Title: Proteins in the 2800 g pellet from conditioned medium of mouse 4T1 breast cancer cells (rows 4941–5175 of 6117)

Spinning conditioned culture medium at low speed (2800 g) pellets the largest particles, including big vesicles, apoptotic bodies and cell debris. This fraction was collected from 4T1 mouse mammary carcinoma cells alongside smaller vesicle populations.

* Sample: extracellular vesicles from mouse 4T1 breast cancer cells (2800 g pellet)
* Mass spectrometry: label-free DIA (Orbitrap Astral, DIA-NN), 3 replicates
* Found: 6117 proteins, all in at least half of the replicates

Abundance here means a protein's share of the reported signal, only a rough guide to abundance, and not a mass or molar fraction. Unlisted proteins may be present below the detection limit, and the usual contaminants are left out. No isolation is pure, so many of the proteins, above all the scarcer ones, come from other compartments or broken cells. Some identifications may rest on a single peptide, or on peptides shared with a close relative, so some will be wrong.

Arfaptin-2 (Arfip2): 5.5 ppm, annotated in: Golgi; Signal-induced proliferation-associated 1-like protein 3 (Sipa1l3): 5.5 ppm, annotated in: apical cell membrane; Gamma-tubulin complex component 5 (Tubgcp5): 5.5 ppm, annotated in: cytoplasm and cytoskeleton; Major facilitator superfamily domain-containing protein 3 (Mfsd3): 5.5 ppm, annotated in: membrane; Golgin subfamily A member 2 (Golga2): 5.5 ppm, annotated in: Golgi and endoplasmic reticulum; F-box-like/WD repeat-containing protein TBL1XR1 (Tbl1xr1): 5.5 ppm, annotated in: nucleus; Symplekin (Sympk): 5.5 ppm, annotated in: cytoplasm and cytoskeleton; rRNA methyltransferase 1, mitochondrial (Mrm1): 5.5 ppm, seen in 2 of 3, annotated in: mitochondrion; Ferroportin (Slc40a1): 5.5 ppm, annotated in: cell membrane and basolateral cell membrane; Dual specificity protein phosphatase 14 (Dusp14): 5.5 ppm; Rab-3A-interacting protein (Rab3ip): 5.5 ppm, annotated in: cytoplasm and nucleus; Fibromodulin (Fmod): 5.5 ppm, annotated in: secreted and extracellular space; Ankyrin repeat and SOCS box protein 6 (Asb6): 5.5 ppm, annotated in: cytoplasm; Syntaxin-16 (Stx16): 5.5 ppm, annotated in: Golgi; Iduronate 2-sulfatase (Ids): 5.4 ppm, annotated in: lysosome; Alpha/beta hydrolase domain-containing protein 17C (Abhd17c): 5.4 ppm, annotated in: recycling endosome membrane and cell projection; Solute carrier family 22 member 4 (Slc22a4): 5.4 ppm, annotated in: apical cell membrane and mitochondrion; Rho guanine nucleotide exchange factor 18 (Arhgef18): 5.4 ppm, annotated in: cytoplasm and cytoskeleton; Homer protein homolog 1 (Homer1): 5.4 ppm, annotated in: cytoplasm and postsynaptic density; Sister chromatid cohesion protein PDS5 homolog A (Pds5a): 5.4 ppm, annotated in: nucleus; Tyrosine-protein phosphatase non-receptor type 21 (Ptpn21): 5.4 ppm, annotated in: cytoplasm and cytoskeleton; Eukaryotic translation initiation factor 4 gamma 3 (Eif4g3): 5.4 ppm; Pleckstrin homology domain-containing family B member 2 (Plekhb2): 5.4 ppm, annotated in: recycling endosome membrane; Elongator complex protein 2 (Elp2): 5.4 ppm, annotated in: cytoplasm and nucleus; Carbonyl reductase [NADPH] 3 (Cbr3): 5.4 ppm, annotated in: cytoplasm; Torsin-4A (Tor4a): 5.4 ppm, annotated in: membrane; Centromere protein Q (Cenpq): 5.4 ppm, annotated in: nucleus and chromosome; WD repeat-containing protein 55 (Wdr55): 5.4 ppm, annotated in: nucleus and nucleolus.
UBX domain-containing protein 6 (Ubxn6): 5.4 ppm, annotated in: cytoplasm and cytosol; DnaJ homolog subfamily C member 15 (Dnajc15): 5.4 ppm, annotated in: mitochondrion; Protein-L-histidine N-pros-methyltransferase (Mettl9): 5.4 ppm, annotated in: endoplasmic reticulum and mitochondrion; Heparan-sulfate 6-O-sulfotransferase 1 (Hs6st1): 5.4 ppm, annotated in: membrane; 1,4-alpha-glucan-branching enzyme (Gbe1): 5.4 ppm; Transcription termination factor 4, mitochondrial (Mterf4): 5.4 ppm, annotated in: mitochondrion; F-box only protein 50 (Nccrp1): 5.4 ppm, annotated in: cytoplasm; ATP synthase subunit C lysine N-methyltransferase (Atpsckmt): 5.4 ppm, annotated in: mitochondrion; Rho family-interacting cell polarization regulator 1 (Ripor1): 5.4 ppm, annotated in: cytoplasm and Golgi; AP-4 complex subunit beta-1 (Ap4b1): 5.4 ppm, annotated in: Golgi; PSME3-interacting protein (Psme3ip1): 5.4 ppm, annotated in: nucleus; Filamin-binding LIM protein 1 (Fblim1): 5.3 ppm, annotated in: cell junction and focal adhesion; Syndecan-2 (Sdc2): 5.3 ppm, annotated in: membrane; HAUS augmin-like complex subunit 4 (Haus4): 5.3 ppm, annotated in: cytoplasm and cytoskeleton; Lymphokine-activated killer T-cell-originated protein kinase (Pbk): 5.3 ppm; Epithelial splicing regulatory protein 1 (Esrp1): 5.3 ppm, annotated in: nucleus; TAF5-like RNA polymerase II p300/CBP-associated factor-associated factor 65 kDa subunit 5L (Taf5l): 5.3 ppm, annotated in: nucleus; Dedicator of cytokinesis protein 8 (Dock8): 5.3 ppm, annotated in: cytoplasm and cell membrane; Ral guanine nucleotide dissociation stimulator-like 2 (Rgl2): 5.3 ppm; Serine/threonine-protein kinase MRCK gamma (Cdc42bpg): 5.3 ppm, annotated in: cytoplasm; Protein-tyrosine sulfotransferase 1 (Tpst1): 5.3 ppm, annotated in: Golgi; Ribitol-5-phosphate xylosyltransferase 1 (Rxylt1): 5.3 ppm, annotated in: Golgi; Alpha-ketoglutarate-dependent dioxygenase FTO (Fto): 5.3 ppm, annotated in: nucleus and cytoplasm; Serine/threonine-protein kinase LMTK2 (Lmtk2): 5.3 ppm, annotated in: membrane; Microtubule nucleation factor SSNA1 (Ssna1): 5.3 ppm, annotated in: nucleus and cytoplasm; STEAP1 protein (Steap1): 5.3 ppm, annotated in: endosome membrane and cell membrane; Mediator of RNA polymerase II transcription subunit 25 (Med25): 5.3 ppm, annotated in: nucleus; Glycogen synthase kinase-3 alpha (Gsk3a): 5.3 ppm.
Acyl-coenzyme A thioesterase THEM4 (Them4): 5.3 ppm, annotated in: cell membrane and cell projection; Tubulin alpha-8 chain (Tuba8): 5.3 ppm, annotated in: cytoplasm and cytoskeleton; Glycoprotein endo-alpha-1,2-mannosidase (Manea): 5.3 ppm, annotated in: Golgi; Zinc finger protein 148 (Znf148): 5.3 ppm, annotated in: nucleus; Lysine-specific demethylase 3B (Kdm3b): 5.3 ppm, annotated in: nucleus; Cytochrome b-c1 complex subunit 10 (Uqcr11): 5.2 ppm, annotated in: mitochondrion; Arylsulfatase G (Arsg): 5.2 ppm, annotated in: lysosome; Deubiquitinating protein VCPIP1 (Vcpip1): 5.2 ppm, annotated in: nucleus and cytoplasm; A-kinase anchor protein 9 (Akap9): 5.2 ppm, annotated in: Golgi and cytoplasm; Protein WWC2 (Wwc2): 5.2 ppm, annotated in: cytoplasm and cytosol; E3 ubiquitin-protein ligase ARIH2 (Arih2): 5.2 ppm, annotated in: nucleus and cytoplasm; Transcription initiation factor IIA subunit 2 (Gtf2a2): 5.2 ppm, annotated in: nucleus; E3 ubiquitin-protein ligase TRIM33 (Trim33): 5.2 ppm, annotated in: nucleus; Tumor necrosis factor receptor type 1-associated DEATH domain protein (Tradd): 5.2 ppm, annotated in: nucleus and cytoplasm; Mucolipin-1 (Mcoln1): 5.2 ppm, annotated in: late endosome membrane and lysosome; GATOR1 complex protein NPRL3 (Nprl3): 5.2 ppm, annotated in: lysosome; Protein zwilch homolog (Zwilch): 5.2 ppm, annotated in: chromosome and centromere; Ras-related protein Rab-43 (Rab43): 5.2 ppm, annotated in: cytoplasmic vesicle and phagosome; TLC domain-containing protein 4 (Tlcd4): 5.2 ppm, annotated in: membrane; Cyclic GMP-AMP synthase (Cgas): 5.2 ppm, annotated in: nucleus and chromosome; Nonsense-mediated mRNA decay factor SMG9 (Smg9): 5.2 ppm; Mitogen-activated protein kinase kinase kinase 4 (Map3k4): 5.2 ppm, seen in 2 of 3, annotated in: cytoplasm and perinuclear region; Protein virilizer homolog (Virma): 5.2 ppm, annotated in: nucleus and nucleoplasm; Mitoferrin-2 (Slc25a28): 5.2 ppm, annotated in: mitochondrion; Serine/threonine-protein kinase 16 (Stk16): 5.2 ppm, annotated in: cytoplasm and perinuclear region; Regulation of nuclear pre-mRNA domain-containing protein 1A (Rprd1a): 5.2 ppm, annotated in: nucleus; Transformer-2 protein homolog beta (Tra2b): 5.2 ppm, annotated in: nucleus; Dihydrofolate reductase (Dhfr): 5.2 ppm, annotated in: mitochondrion and cytoplasm.
Solute carrier family 52, riboflavin transporter, member 2 (Slc52a2): 5.2 ppm, annotated in: cell membrane; E3 ubiquitin-protein ligase SMURF1 (Smurf1): 5.1 ppm, annotated in: cytoplasm and cell membrane; Proton-transporting V-type ATPase complex assembly regulator TMEM9 (Tmem9): 5.1 ppm, annotated in: lysosome and late endosome membrane; NAD(P)H oxidoreductase RTN4IP1, mitochondrial (Rtn4ip1): 5.1 ppm, annotated in: mitochondrion; Rotatin (Rttn): 5.1 ppm, annotated in: cytoplasm and cytoskeleton; Polyisoprenoid diphosphate/phosphate phosphohydrolase PLPP6 (Plpp6): 5.1 ppm, annotated in: endoplasmic reticulum and nucleus; Protein Hook homolog 2 (Hook2): 5.1 ppm, annotated in: cytoplasm and cytoskeleton; Putative deoxyribonuclease TATDN3 (Tatdn3): 5.1 ppm, annotated in: nucleus; Conserved oligomeric Golgi complex subunit 6 (Cog6): 5.1 ppm, annotated in: Golgi; Rab proteins geranylgeranyltransferase component A 2 (Chml): 5.1 ppm, seen in 2 of 3, annotated in: cytoplasm and cytosol; Protein Wnt-7b (Wnt7b): 5.1 ppm, annotated in: secreted and extracellular space; TNF receptor-associated factor 1 (Traf1): 5.1 ppm, annotated in: cytoplasm; Nucleolar complex protein 4 homolog (Noc4l): 5.1 ppm, annotated in: nucleus and nucleolus; Ankyrin repeat domain-containing protein 22 (Ankrd22): 5.1 ppm; MAP kinase-activated protein kinase 2 (Mapkapk2): 5.1 ppm, annotated in: cytoplasm and nucleus; Gamma-tubulin complex component 6 (Tubgcp6): 5.1 ppm, annotated in: cytoplasm and cytoskeleton; Collagen alpha-1(XIII) chain (Col13a1): 5.1 ppm, seen in 2 of 3, annotated in: cell membrane and postsynaptic cell membrane; Solute carrier family 53 member 1 (Xpr1): 5.1 ppm, annotated in: cell membrane; Cartilage oligomeric matrix protein (Comp): 5.1 ppm, annotated in: secreted and extracellular space; Selenoprotein S (Selenos): 5.1 ppm, annotated in: endoplasmic reticulum and cytoplasm; Leucine-rich repeat serine/threonine-protein kinase 1 (Lrrk1): 5.1 ppm, annotated in: cytoplasm and cell membrane; Proto-oncogene c-Rel (Rel): 5 ppm, annotated in: nucleus; Protein YIPF6 (Yipf6): 5 ppm, annotated in: Golgi; Retinal rod rhodopsin-sensitive cGMP 3',5'-cyclic phosphodiesterase subunit delta (Pde6d): 5 ppm, annotated in: cytoplasm and cytosol; Collagen alpha-1(XII) chain (Col12a1): 5 ppm, annotated in: secreted and extracellular space; Ankyrin repeat domain-containing protein 13A (Ankrd13a): 5 ppm, annotated in: cell membrane and late endosome; Disintegrin and metalloproteinase domain-containing protein 8 (Adam8): 5 ppm, annotated in: membrane; All trans-polyprenyl-diphosphate synthase PDSS1 (Pdss1): 5 ppm, annotated in: mitochondrion.
Intraflagellar transport protein 70B (Ift70b): 5 ppm, annotated in: cell projection and cilium; Transmembrane protein 39B (Tmem39b): 5 ppm, annotated in: endoplasmic reticulum; Integrator complex subunit 3 (Ints3): 5 ppm, annotated in: nucleus and cytoplasm; E3 ubiquitin-protein ligase XIAP (Xiap): 5 ppm, annotated in: cytoplasm and nucleus; Netrin-G2 (Ntng2): 5 ppm, annotated in: cell membrane; Protein DPCD (Dpcd): 5 ppm; Putative pre-mRNA-splicing factor ATP-dependent RNA helicase DHX32 (Dhx32): 5 ppm, annotated in: nucleus and mitochondrion; DEP domain-containing mTOR-interacting protein (Deptor): 5 ppm, annotated in: lysosome; DENN domain-containing protein 3 (Dennd3): 5 ppm, annotated in: cytoplasm; OTU domain-containing protein 7B (Otud7b): 5 ppm, annotated in: cytoplasm and nucleus; Peptidyl-prolyl cis-trans isomerase NIMA-interacting 1 (Pin1): 5 ppm, annotated in: nucleus and cytoplasm; Protein diaphanous homolog 2 (Diaph2): 5 ppm; D-aminoacyl-tRNA deacylase 2 (Dtd2): 5 ppm, seen in 2 of 3, annotated in: cytoplasm; Protein PET117 homolog, mitochondrial (Pet117): 5 ppm, seen in 2 of 3, annotated in: mitochondrion; Small integral membrane protein 12 (Smim12): 5 ppm, annotated in: membrane; Mitochondrial basic amino acids transporter (Slc25a29): 5 ppm, annotated in: mitochondrion; Dynein axonemal assembly factor 5 (Dnaaf5): 4.9 ppm, annotated in: cytoplasm and cytoplasmic granule; Hyaluronan mediated motility receptor (Hmmr): 4.9 ppm, annotated in: cell surface and cytoplasm; Cysteine and glycine-rich protein 2 (Csrp2): 4.9 ppm, annotated in: nucleus; Nuclear ubiquitous casein and cyclin-dependent kinase substrate 1 (Nucks1): 4.9 ppm, annotated in: nucleus and chromosome; Muskelin (Mkln1): 4.9 ppm, annotated in: cytoplasm and cytosol; Eukaryotic translation initiation factor 2D (Eif2d): 4.9 ppm, annotated in: cytoplasm; Katanin p80 WD40 repeat-containing subunit B1 (Katnb1): 4.9 ppm, annotated in: cytoplasm and cytoskeleton; PDZ domain-containing protein GIPC1 (Gipc1): 4.9 ppm, annotated in: cytoplasm and membrane; Required for excision 1-B domain-containing protein (Rex1bd): 4.9 ppm; Ribosomal protein S6 kinase beta-1 (Rps6kb1): 4.9 ppm, annotated in: cytoplasm and synapse; Zinc transporter ZIP1 (Slc39a1): 4.9 ppm, annotated in: cell membrane and endoplasmic reticulum; Pleckstrin homology-like domain family B member 1 (Phldb1): 4.9 ppm.
Ly6/PLAUR domain-containing protein 3 (Lypd3): 4.9 ppm, annotated in: cell membrane; Ubiquitin-like protein ATG12 (Atg12): 4.9 ppm, annotated in: cytoplasm and preautophagosomal structure membrane; E3 ubiquitin-protein ligase ZNF598 (Znf598): 4.9 ppm, annotated in: cytoplasm and cytosol; Autophagy-related protein 9A (Atg9a): 4.9 ppm, annotated in: preautophagosomal structure membrane and cytoplasmic vesicle; MAP/microtubule affinity-regulating kinase 3 (Mark3): 4.9 ppm, annotated in: cell membrane and cell projection; Angiomotin-like protein 1 (Amotl1): 4.9 ppm, annotated in: cell junction and tight junction; Migration and invasion enhancer 1 (Mien1): 4.8 ppm, annotated in: cytoplasm and cytosol; Alanine--tRNA ligase, mitochondrial (Aars2): 4.8 ppm, annotated in: mitochondrion; Ribonuclease P protein subunit p29 (Pop4): 4.8 ppm, annotated in: nucleus and nucleolus; Swi5-dependent recombination DNA repair protein 1 homolog (Sfr1): 4.8 ppm, annotated in: nucleus; EEF1A lysine methyltransferase 2 (Eef1akmt2): 4.8 ppm, seen in 2 of 3, annotated in: cytoplasm and nucleus; Phosphatidylinositol 4-phosphate 5-kinase type-1 gamma (Pip5k1c): 4.8 ppm, annotated in: cell membrane and endomembrane system; TBC1 domain family member 5 (Tbc1d5): 4.8 ppm, annotated in: endosome membrane and cytoplasmic vesicle; Pyruvate dehydrogenase phosphatase regulatory subunit, mitochondrial (Pdpr): 4.8 ppm, annotated in: mitochondrion; TBC1 domain family member 4 (Tbc1d4): 4.8 ppm, annotated in: cytoplasm; Protein C19orf12 homolog (Q8WUR0): 4.8 ppm, annotated in: mitochondrion and endoplasmic reticulum; Protein phosphatase inhibitor 2 (Ppp1r2): 4.8 ppm; E3 ubiquitin-protein ligase RNF14 (Rnf14): 4.8 ppm, annotated in: cytoplasm and nucleus; Protein unc-119 homolog B (Unc119b): 4.8 ppm, annotated in: cell projection and cilium; ATP-dependent RNA helicase DHX58 (Dhx58): 4.8 ppm, seen in 2 of 3, annotated in: cytoplasm; cAMP-dependent protein kinase catalytic subunit alpha (Prkaca): 4.8 ppm, annotated in: cytoplasm and cell membrane; Liprin-alpha-2 (Ppfia2): 4.8 ppm, annotated in: cytoplasm and cell surface; Chaperone Ric-8A (Ric8a): 4.8 ppm, annotated in: cytoplasm and cell cortex; KN motif and ankyrin repeat domain-containing protein 2 (Kank2): 4.8 ppm, annotated in: cytoplasm and mitochondrion; Centromere protein V (Cenpv): 4.8 ppm, annotated in: chromosome and centromere; Myb/SANT-like DNA-binding domain-containing protein 2 (Msantd2): 4.8 ppm; ATP-dependent RNA helicase DDX54 (Ddx54): 4.8 ppm, annotated in: nucleus and nucleolus; Transmembrane glycoprotein NMB (Gpnmb): 4.7 ppm, annotated in: cell membrane and melanosome membrane.
Carboxypeptidase B2 (Cpb2): 4.7 ppm, annotated in: secreted; Ubiquinol-cytochrome c reductase complex assembly factor 5 (Uqcc5): 4.7 ppm, seen in 2 of 3, annotated in: mitochondrion; Basal cell adhesion molecule (Bcam): 4.7 ppm, seen in 2 of 3, annotated in: cell membrane; CST complex subunit CTC1 (Ctc1): 4.7 ppm, annotated in: nucleus and chromosome; ADP-ribosylation factor-binding protein GGA3 (Gga3): 4.7 ppm, annotated in: Golgi and endosome membrane; Ubiquitin carboxyl-terminal hydrolase 38 (Usp38): 4.7 ppm, seen in 2 of 3, annotated in: cytoplasm and nucleus; U4/U6.U5 tri-snRNP-associated protein 1 (Sart1): 4.7 ppm, annotated in: nucleus; Protein FAM210B, mitochondrial (Fam210b): 4.7 ppm, annotated in: mitochondrion; Rab GTPase-activating protein 1-like (Rabgap1l): 4.7 ppm, annotated in: early endosome and Golgi; Platelet-derived growth factor subunit B (Pdgfb): 4.7 ppm, annotated in: secreted; Protein arginine N-methyltransferase 3 (Prmt3): 4.7 ppm, annotated in: cytoplasm and cytosol; Ubiquitin carboxyl-terminal hydrolase 43 (Usp43): 4.7 ppm, seen in 2 of 3; Casein kinase I isoform gamma-1 (Csnk1g1): 4.7 ppm, annotated in: cytoplasm; Coiled-coil domain-containing protein 50 (Ccdc50): 4.7 ppm, annotated in: cytoplasm; Brain mitochondrial carrier protein 1 (Slc25a14): 4.7 ppm, annotated in: mitochondrion; tRNA-splicing endonuclease subunit Sen34 (Tsen34): 4.7 ppm, annotated in: nucleus and nucleolus; Transmembrane protein 168 (Tmem168): 4.7 ppm, annotated in: nucleus; CXXC motif containing zinc binding protein (Czib): 4.7 ppm; Ankyrin-1 (Ank1): 4.7 ppm, seen in 2 of 3, annotated in: cytoplasm and cytoskeleton; Bifunctional peptidase and (3S)-lysyl hydroxylase Jmjd7 (Jmjd7): 4.7 ppm, annotated in: nucleus and cytoplasm; Hexosaminidase D (Hexd): 4.7 ppm, annotated in: cytoplasm and nucleus; Creatine kinase M-type (Ckm): 4.6 ppm, annotated in: cytoplasm; Patatin-like phospholipase domain-containing protein 6 (Pnpla6): 4.6 ppm, annotated in: endoplasmic reticulum; Protein angel homolog 2 (Angel2): 4.6 ppm; Adenylate cyclase type 9 (Adcy9): 4.6 ppm, annotated in: cell membrane; Vesicle transport protein USE1 (Use1): 4.6 ppm, annotated in: endoplasmic reticulum; Ubiquitin carboxyl-terminal hydrolase 32 (Usp32): 4.6 ppm, annotated in: Golgi; Uridine diphosphate glucose pyrophosphatase NUDT14 (Nudt14): 4.6 ppm, annotated in: cytoplasm.
Probable E3 ubiquitin-protein ligase MID2 (Mid2): 4.6 ppm, seen in 2 of 3, annotated in: cytoplasm and cytoskeleton; Thioredoxin-like protein 4A (Txnl4a): 4.6 ppm, annotated in: nucleus; Hyaluronan synthase 2 (Has2): 4.6 ppm, annotated in: cell membrane and endoplasmic reticulum; Kelch-like ECH-associated protein 1 (Keap1): 4.6 ppm, annotated in: cytoplasm and nucleus; Trinucleotide repeat-containing gene 6C protein (Tnrc6c): 4.6 ppm, seen in 2 of 3; WAS/WASL-interacting protein family member 2 (Wipf2): 4.6 ppm, annotated in: cytoplasm and cytoskeleton; Protein cordon-bleu (Cobl): 4.6 ppm, annotated in: cell membrane and cytoplasm; Chloride intracellular channel protein 5 (Clic5): 4.6 ppm, seen in 2 of 3, annotated in: Golgi and cytoplasm; Anaphase-promoting complex subunit 10 (Anapc10): 4.6 ppm; Tax1-binding protein 1 homolog (Tax1bp1): 4.6 ppm, annotated in: cytoplasm and mitochondrion; Sterol regulatory element-binding protein cleavage-activating protein (Scap): 4.6 ppm, annotated in: endoplasmic reticulum and Golgi; Cell adhesion molecule 4 (Cadm4): 4.6 ppm, annotated in: membrane; Zinc finger transcription factor Trps1 (Trps1): 4.6 ppm, annotated in: nucleus; tRNA (cytidine(32)/guanosine(34)-2'-O)-methyltransferase (Ftsj1): 4.6 ppm, annotated in: cytoplasm and nucleus; Brefeldin A-inhibited guanine nucleotide-exchange protein 2 (Arfgef2): 4.5 ppm, annotated in: cytoplasm and membrane; ADP-ribosylation factor-like protein 4C (Arl4c): 4.5 ppm, annotated in: cell projection and filopodium; GTP-binding protein 10 (Gtpbp10): 4.5 ppm, annotated in: nucleus and nucleolus; Vacuolar ATPase assembly protein VMA22 (Vma22): 4.5 ppm, annotated in: endosome and lysosome; Run domain Beclin-1-interacting and cysteine-rich domain-containing protein (Rubcn): 4.5 ppm, annotated in: late endosome and lysosome; Phosphofurin acidic cluster sorting protein 2 (Pacs2): 4.5 ppm, annotated in: endoplasmic reticulum and mitochondrion; Nuclear receptor corepressor 2 (Ncor2): 4.5 ppm, seen in 2 of 3, annotated in: nucleus; Mitogen-activated protein kinase kinase kinase 2 (Map3k2): 4.5 ppm, annotated in: cytoplasm and nucleus; Large ribosomal subunit protein mL63 (Mrpl57): 4.5 ppm, annotated in: mitochondrion; Oxysterol-binding protein-related protein 5 (Osbpl5): 4.5 ppm, annotated in: endoplasmic reticulum; Arf-GAP with Rho-GAP domain, ANK repeat and PH domain-containing protein 1 (Arap1): 4.5 ppm, annotated in: cytoplasm and Golgi; Leucine-rich repeats and immunoglobulin-like domains protein 2 (Lrig2): 4.5 ppm, annotated in: cell membrane and cytoplasm; Regulator of G-protein signaling 19 (Rgs19): 4.5 ppm, annotated in: membrane; Sodium/bile acid cotransporter 7 (Slc10a7): 4.5 ppm, annotated in: cell membrane and endoplasmic reticulum.
ADP-ribosylation factor-like protein 5B (Arl5b): 4.5 ppm; Cyclic AMP-dependent transcription factor ATF-6 beta (Atf6b): 4.5 ppm, seen in 2 of 3, annotated in: endoplasmic reticulum and nucleus; Testis-expressed protein 2 (Tex2): 4.5 ppm, annotated in: endoplasmic reticulum and nucleus; NADPH-dependent diflavin oxidoreductase 1 (Ndor1): 4.5 ppm, seen in 2 of 3, annotated in: cytoplasm and perinuclear region; Protein pelota homolog (Pelo): 4.5 ppm, annotated in: cytoplasm; Tubulin-specific chaperone E (Tbce): 4.5 ppm, annotated in: cytoplasm and cytoskeleton; YTH domain-containing family protein 1 (Ythdf1): 4.5 ppm, annotated in: cytoplasm and p-body; Cathepsin W (Ctsw): 4.5 ppm, annotated in: endoplasmic reticulum; DnaJ homolog subfamily B member 9 (Dnajb9): 4.5 ppm, annotated in: endoplasmic reticulum; Uridine-cytidine kinase 1 (Uck1): 4.5 ppm, seen in 2 of 3; DDB1- and CUL4-associated factor 13 (Dcaf13): 4.5 ppm, annotated in: nucleus and nucleolus.